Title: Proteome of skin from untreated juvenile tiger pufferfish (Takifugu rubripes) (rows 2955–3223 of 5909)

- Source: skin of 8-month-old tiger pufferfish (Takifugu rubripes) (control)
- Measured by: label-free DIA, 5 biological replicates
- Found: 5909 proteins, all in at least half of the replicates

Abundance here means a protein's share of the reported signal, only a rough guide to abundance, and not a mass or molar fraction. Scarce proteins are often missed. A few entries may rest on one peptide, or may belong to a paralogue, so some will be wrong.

gene or accession,protein,abundance (ppm),seen in
LOC101072462,Cystatin-M-like,16,5/5
LOC101074767,ATP-binding cassette sub-family A member 5-like,15,5/5
igbp1,Immunoglobulin (CD79A) binding protein 1,15,5/5
A0A674NA62,NF-kappa-B essential modulator,15,5/5
cryzl1,Crystallin zeta like 1,15,5/5
LOC101072423,"RNA binding protein, mRNA processing factor",15,5/5
ppm1g,Protein phosphatase 1G,15,5/5
rtn1,Reticulon,15,5/5
A0A3B5KE40,Betaine-homocysteine methyltransferase,15,3/5
thoc7,THO complex 7,15,5/5
timm50,Mitochondrial import inner membrane translocase subunit TIM50,15,5/5
mpdu1,Mannose-P-dolichol utilization defect 1 protein homolog,15,5/5
lrsam1,Leucine rich repeat and sterile alpha motif containing 1,15,5/5
ATPase,ATP synthase subunit a,15,5/5
trmt112,Multifunctional methyltransferase subunit TRM112-like protein,15,5/5
A0A674P208,Metalloendopeptidase,15,5/5
ncbp2,Nuclear cap-binding protein subunit 2,15,5/5
rnaset2,Ribonuclease T2,15,5/5
DAPK2,Death-associated protein kinase 2b,15,5/5
CIAPIN1,Anamorsin,15,5/5
A0A3B5KNN8,DNA-directed RNA polymerases I and III subunit RPAC2,15,5/5
cstf1,Cleavage stimulation factor 50 kDa subunit,15,5/5
A0A674MBH8,Long-chain-fatty-acid--CoA ligase,15,5/5
sord,Sorbitol dehydrogenase,15,5/5
A0A674MDE4,RNA binding motif protein 39b,15,5/5
LOC101075741,Epsin-1-like,15,5/5
tradd,Tumor necrosis factor receptor type 1-associated DEATH domain protein,15,5/5
A0A674MVK9,Transformer 2 beta homolog,15,5/5
fam162a,Family with sequence similarity 162 member A,15,5/5
LOC101066072,Antigen peptide transporter 2,15,5/5
PALLD,"Palladin, cytoskeletal associated protein",15,5/5
A0A674MJ29,alanine transaminase,15,5/5
LOC101066612,3-oxoacyl-[acyl-carrier-protein] reductase FabG-like,15,5/5
nsun2,tRNA (cytosine(34)-C(5))-methyltransferase,15,5/5
DNM1L,Dynamin-1-like protein,15,5/5
A0A674NQX6,peptidylprolyl isomerase,15,5/5
aqr,Aquarius intron-binding spliceosomal factor,15,5/5
NASP,Histone-binding protein N1/N2,15,5/5
sdf4,45 kDa calcium-binding protein,15,5/5
A0A674NI50,N(6)-L-threonylcarbamoyladenine synthase,15,5/5
foxk1,Forkhead box K1,15,5/5
SMURF1,E3 ubiquitin-protein ligase,15,5/5
llgl2,LLGL scribble cell polarity complex component 2,15,5/5
LOC101071639,Interferon regulatory factor 3,15,5/5
METAP2,Methionine aminopeptidase 2,15,5/5
mogs,Mannosyl-oligosaccharide glucosidase,15,5/5
ptpn12,protein-tyrosine-phosphatase,15,5/5
LOC101061744,ADP-ribosylation factor-like protein 8B-A,15,5/5
DNAJC13,DnaJ heat shock protein family (Hsp40) member C13,15,5/5
LOC101061602,Ras-related protein R-Ras2-like,15,5/5
actr10,Actin related protein 10,15,5/5
AKT1,non-specific serine/threonine protein kinase,15,5/5
PPP2CA,Serine/threonine-protein phosphatase 2A catalytic subunit alpha isoform,15,5/5
A0A3B5K8V6,Mono-ADP ribosylhydrolase 1,15,5/5
A0A3B5K4U5,Carboxylic ester hydrolase,15,5/5
A0A3B5JVU4,Laminin alpha domain-containing protein,15,5/5
A0A674MNY0,Leucine rich repeat containing 1,15,5/5
A0A674PG62,Immunoglobulin heavy variable 6-1,15,4/5
LOC105419432,Sterile alpha motif domain-containing protein 9-like,15,5/5
fut12,GDP-fucose protein O-fucosyltransferase 1,15,5/5
LOC101076129,Apolipoprotein A-IV-like,15,5/5
LOC101069420,DnaJ homolog subfamily C member 7-like,15,4/5
A0A3B5KI66,Replication factor A protein 2,15,5/5
A0A674NGA3,Ig-like domain-containing protein,15,5/5
xpo7,Exportin 7,15,5/5
sfrp1,Secreted frizzled-related protein 1,15,5/5
LOC101072725,LIM domain and actin-binding protein 1-like,15,5/5
LOC101062683,"Protein SCO1 homolog, mitochondrial",15,5/5
tnfaip6,TNF alpha induced protein 6,15,5/5
LOC101065281,Tyrosine-protein kinase,15,5/5
LOC101066134,Magnesium transporter protein 1,15,5/5
LOC101074405,Drebrin-like protein A,15,5/5
LOC101076633,Tyrosine-protein phosphatase non-receptor type,15,5/5
glyr1,Cytokine-like nuclear factor N-PAC,15,5/5
aacs,Acetoacetyl-CoA synthetase,15,5/5
A0A674NR13,"DnaJ (Hsp40) homolog, subfamily C, member 3b",15,5/5
patl1,Protein PAT1 homolog 1,15,5/5
A0A674MFE7,Ig-like domain-containing protein,15,4/5
ccs,Superoxide dismutase copper chaperone,15,5/5
mgll,Monoglyceride lipase,15,5/5
rsl1d1,Large ribosomal subunit protein uL1,15,5/5
tut1,Speckle targeted PIP5K1A-regulated poly(A) polymerase,15,5/5
TBCD,Tubulin-specific chaperone D,15,5/5
tp53rk,non-specific serine/threonine protein kinase,15,5/5
exosc8,Ribosomal RNA-processing protein 43,15,5/5
si:ch211-117n7.7,Si:ch211-117n7.6,15,5/5
H2SWP6,FAD synthase,15,5/5
timm13,Mitochondrial import inner membrane translocase subunit,15,5/5
A0A3B5KM66,Fibronectin type-III domain-containing protein,15,5/5
A0A674NGI3,U4/U6 small nuclear ribonucleoprotein Prp3,15,5/5
pef1,Peflin,15,5/5
A0A6D2XVV3,Non-structural maintenance of chromosomes element 4,15,5/5
A0A674N302,Cystathionine beta-synthase,15,5/5
A0A674MMP5,Serine/threonine kinase 38a,15,5/5
fis1,Mitochondrial fission 1 protein,15,5/5
LOC101067269,Leucine-rich alpha-2-glycoprotein-like,15,5/5
CUL7,Cullin 9,15,5/5
fgMMP-9,Matrix metalloproteinase-9,15,5/5
cask,Calcium/calmodulin dependent serine protein kinase,15,5/5
thumpd1,THUMP domain containing 1,15,5/5
psmd10,"Proteasome 26S subunit, non-ATPase 10",15,5/5
Cdk5rap3,CDK5 regulatory subunit associated protein 3,15,5/5
wdr5,WD repeat domain 5,15,5/5
A0A674P4Y1,CoA synthase,15,5/5
LOC101067565,MAP7 domain-containing protein 2,15,5/5
kpna4,Importin subunit alpha,15,5/5
nup107,Nuclear pore complex protein,15,5/5
ctbs,Chitobiase,15,5/5
drg1,Developmentally regulated GTP binding protein 1,15,5/5
LRRC17,Leucine rich repeat containing 17,15,4/5
hsd17b4,Hydroxysteroid (17-beta) dehydrogenase 4,15,5/5
poglut2,Protein O-glucosyltransferase 2,15,5/5
LOC101078126,Kelch-like protein 40a,15,5/5
USP24,ubiquitinyl hydrolase 1,15,5/5
parp14rs4,Poly [ADP-ribose] polymerase,15,5/5
PRRC2B,Proline rich coiled-coil 2B,15,5/5
ddrgk1,DDRGK domain-containing protein 1,15,5/5
LOC101070237,Tight junction protein ZO-3,14,5/5
sfxn2,Sidoreflexin,14,5/5
LOC101070294,Neurocalcin-delta B,14,5/5
LOC101076304,Transmembrane emp24 domain-containing protein 5,14,5/5
tent5c,Terminal nucleotidyltransferase 5C,14,5/5
galnt7,Polypeptide N-acetylgalactosaminyltransferase,14,5/5
pbdc1,Polysaccharide biosynthesis domain containing 1,14,5/5
A0A674MN51,Mitochondrial-processing peptidase subunit alpha,14,5/5
H2S075,"Laminin, alpha 5",14,5/5
mmrn2,Uncharacterized protein,14,5/5
tubg1,Tubulin gamma chain,14,5/5
vac14,Protein VAC14 homolog,14,5/5
lamtor2,"Late endosomal/lysosomal adaptor, MAPK and MTOR activator 2",14,5/5
MYHM2126-2,Myosin heavy chain,14,5/5
LOC101077934,Aminopeptidase,14,5/5
ufl1,E3 UFM1-protein ligase 1,14,5/5
LOC105416216,Apolipoprotein L,14,5/5
POLR2A,DNA-directed RNA polymerase subunit,14,5/5
mcrip2,MAPK regulated corepressor interacting protein 2,14,5/5
LOC101066969,F-box-like/WD repeat-containing protein TBL1XR1,14,5/5
efemp1,EGF containing fibulin extracellular matrix protein 1,14,5/5
atad1,Outer mitochondrial transmembrane helix translocase,14,5/5
dnajb6,DnaJ heat shock protein family (Hsp40) member B6,14,5/5
GALNT10,Polypeptide N-acetylgalactosaminyltransferase,14,4/5
H2RTS7,Pre-mRNA 3'-end-processing factor FIP1,14,5/5
dstyk,Dual serine/threonine and tyrosine protein kinase,14,5/5
LOC101061130,receptor protein-tyrosine kinase,14,5/5
PM20D2,Peptidase M20 domain-containing protein 2,14,5/5
nup50,Nucleoporin 50,14,5/5
LOC101071238,Eosinophil peroxidase-like,14,5/5
LOC101070321,Charged multivesicular body protein 5,14,5/5
clpp,ATP-dependent Clp protease proteolytic subunit,14,5/5
atrn,Attractin,14,5/5
A0A674MT59,Superkiller complex protein 8,14,5/5
snap29,Synaptosomal-associated protein 29,14,5/5
LOC101076341,Zinc finger protein 883-like,14,5/5
A0A674NBZ6,SWI/SNF-related matrix-associated actin-dependent regulator of chromatin subfamily B member 1,14,5/5
EIF2C4,Protein argonaute-4,14,5/5
COPS3,COP9 signalosome complex subunit 3,14,5/5
LOC101062763,Laminin subunit beta-1,14,5/5
H2UFI9,Thymosin beta,14,5/5
A0A3B5K9P9,Aldehyde dehydrogenase,14,5/5
acbd3,Acyl-Coenzyme A binding domain containing 3,14,5/5
slc25a10,Solute carrier family 25 member 10,14,5/5
LOC101076629,Protein ADP-ribosylarginine hydrolase-like,14,5/5
GAN,Gigaxonin,14,5/5
HSP70-2,70 kD heat shock protein,14,5/5
aif1,Allograft inflammatory factor 1,14,5/5
dnajc10,DnaJ homolog subfamily C member 10,14,5/5
dffa,DNA fragmentation factor subunit alpha,14,5/5
hsd17b8,Hydroxysteroid (17-beta) dehydrogenase 8,14,5/5
H2RM92,Ig-like domain-containing protein,14,5/5
LOC115251561,Transcobalamin-1-like,14,4/5
THBS1,Thrombospondin 1,14,5/5
ndufs5,NADH dehydrogenase [ubiquinone] iron-sulfur protein 5,14,5/5
LOC101065852,"Succinate dehydrogenase cytochrome b560 subunit, mitochondrial",14,5/5
H2TAC8,purine-nucleoside phosphorylase,14,5/5
AP3B1,AP-3 complex subunit beta,14,5/5
TLN2,Talin 2b,14,5/5
A0A3B5KBY8,RNA helicase,14,5/5
rock1,Rho-associated protein kinase 1,14,5/5
A0A674PH36,ILEI/PANDER domain-containing protein,14,5/5
A0A3B5K7Y9,C1q domain-containing protein,14,5/5
smarca5,"SWI/SNF related, matrix associated, actin dependent regulator of chromatin, subfamily a, member 5",14,5/5
kank2,KN motif and ankyrin repeat domain-containing protein 2,14,5/5
Cbx5,Chromobox protein homolog 5,14,5/5
bysl,Bystin like,14,5/5
denr,Density-regulated protein,14,5/5
nrbp1,Nuclear receptor binding protein 1,14,5/5
HNMT,Histamine N-methyltransferase,14,5/5
ACOT11,Acyl-coenzyme A thioesterase 11-like,14,5/5
lamtor3,"Late endosomal/lysosomal adaptor, MAPK and MTOR activator 3",14,5/5
nxn,Nucleoredoxin,14,5/5
sxph,Serotransferrin,14,5/5
A0A674NBZ7,FACT complex subunit SSRP1,14,5/5
LOC101074178,Protein BUD31 homolog,14,5/5
PLEKHA1,Pleckstrin homology domain-containing family A member 1,14,5/5
A0A674NYV2,"Transporter 1, ATP-binding cassette, sub-family B (MDR/TAP)",14,5/5
A0A674NZ07,Ig-like domain-containing protein,14,5/5
A0A674MA28,Receptor-type tyrosine-protein phosphatase F,14,5/5
oat,Ornithine aminotransferase,14,5/5
chchd3,Coiled-coil-helix-coiled-coil-helix domain containing 3,14,5/5
cntfr,Ciliary neurotrophic factor receptor,14,5/5
pdzrn3b,PDZ domain containing RING finger 3b,14,4/5
CAMK1,Calcium/calmodulin-dependent protein kinase type 1-like,14,5/5
vps28,Vacuolar protein sorting-associated protein 28 homolog,14,5/5
LOC101075896,Periodic tryptophan protein 2 homolog,14,5/5
LOC101070917,Nucleophosmin,14,5/5
A0A674N211,Arrestin C-terminal-like domain-containing protein,14,5/5
cdk9,Cyclin dependent kinase 9,14,5/5
ARAF,non-specific serine/threonine protein kinase,14,5/5
WDR44,WD repeat-containing protein 44,14,5/5
LOC101063559,"Fatty acid-binding protein, brain",14,5/5
nudt15,Nudix hydrolase 15,14,5/5
pdp1,"[Pyruvate dehydrogenase [acetyl-transferring]]-phosphatase 1, mitochondrial",14,5/5
LOC101066936,S-adenosylmethionine synthase,14,5/5
stard10,StAR related lipid transfer domain containing 10,14,5/5
LRBA,"LPS-responsive vesicle trafficking, beach and anchor containing",14,5/5
itga3,Integrin subunit alpha 3,14,5/5
letm1,Mitochondrial proton/calcium exchanger protein,14,5/5
irf6,Interferon regulatory factor 6,14,5/5
A0A674PJA0,UDP-N-acetylglucosamine--peptide N-acetylglucosaminyltransferase 110 kDa subunit,14,5/5
LOC101078603,RNA helicase,14,5/5
prpf31,U4/U6 small nuclear ribonucleoprotein Prp31,14,5/5
KIF13B,Kinesin-like protein KIF13B,14,5/5
LOC101063230,SH3 domain-binding glutamic acid-rich-like protein,14,5/5
rragc,Ras-related GTP-binding protein,14,5/5
optn,Optineurin,14,5/5
A0A674PR56,"4-hydroxy-2-oxoglutarate aldolase, mitochondrial",14,5/5
LOC101073902,Dynamin-1-like protein,14,5/5
LOC101069099,Guanine nucleotide-binding protein G(I)/G(S)/G(T) subunit beta-3-like,14,4/5
ATP8B1,Phospholipid-transporting ATPase,14,5/5
LOC101072236,AP-3 complex subunit mu-1,14,5/5
eif2b2,Translation initiation factor eIF2B subunit beta,14,5/5
PKN2,protein kinase C,14,5/5
A0A674N6E3,Ras-related protein Rab-4,14,5/5
rnmt,mRNA cap guanine-N7 methyltransferase,14,5/5
H2S6M8,HECT domain-containing protein,14,5/5
trappc4,Trafficking protein particle complex subunit,14,5/5
A0A674NA09,RNA binding motif protein 14a,14,5/5
A0A674MGC9,Cytosol aminopeptidase,14,5/5
LOC101061475,E3 ubiquitin-protein ligase,14,5/5
dpy30,Protein dpy-30 homolog,14,5/5
aldh16a1,Aldehyde dehydrogenase 16 family member A1,14,5/5
LOC101062135,Exocyst complex component 8,14,5/5
A0A674PAP8,H15 domain-containing protein,14,5/5
LOC101074325,Epidermal growth factor receptor kinase substrate 8-like protein 1,14,5/5
mcm6,DNA replication licensing factor MCM6,14,5/5
A0A3B5K344,Branchpoint-bridging protein,14,5/5
emilin3,EMI domain-containing protein,14,5/5
dhrs1,Dehydrogenase/reductase 1,14,5/5
A0A3B5KT58,Ig-like domain-containing protein,14,5/5
LOC101063540,Glutamate receptor,13,4/5
SUPT5H,Transcription elongation factor SPT5,13,5/5
LOC101072399,Carnitine O-acetyltransferase-like,13,5/5
A0A3B5KEM0,3CxxC-type domain-containing protein,13,5/5
SEC22B,"SEC22 homolog B, vesicle trafficking protein b",13,5/5
LOC101076381,Gamma-interferon-inducible lysosomal thiol reductase,13,5/5
A0A3B5JZG5,Aspartyl beta-hydroxylase/Triadin domain-containing protein,13,5/5
LOC105418215,CD209 antigen-like protein E,13,5/5
ndufa7,NADH dehydrogenase [ubiquinone] 1 alpha subcomplex subunit 7,13,5/5
rwdd1,RWD domain containing 1,13,5/5
pyroxd2,Pyridine nucleotide-disulfide oxidoreductase domain-containing protein 2,13,5/5
A0A674MWU9,Beta-galactosidase,13,5/5
atp6v1d,V-type proton ATPase subunit D,13,5/5
abraxas2,"Abraxas 2, BRISC complex subunit",13,5/5
CLPX,Caseinolytic mitochondrial matrix peptidase chaperone subunit,13,5/5
wdr43,WD repeat domain 43,13,5/5
pitrm1,Pitrilysin metalloproteinase 1,13,5/5
ANO6,Anoctamin,13,5/5
TBC1D9B,TBC1 domain family member 9B,13,5/5
rabggta,Geranylgeranyl transferase type-2 subunit alpha,13,5/5